## TG 22:2_36:1

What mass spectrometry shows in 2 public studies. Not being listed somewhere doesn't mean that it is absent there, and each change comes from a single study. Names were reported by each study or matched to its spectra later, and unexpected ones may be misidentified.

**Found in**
• liver (Mus musculus): 1 study
• liver tumor (Mus musculus): 1 study

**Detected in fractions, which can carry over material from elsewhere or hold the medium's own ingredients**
• SH-SY5Y cells, endolysosomes (Homo sapiens): 1 study

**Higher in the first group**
• high fat diet vs control diet, both PBS injected — liver of adult male C57BL/6N mice — 11x (n=4)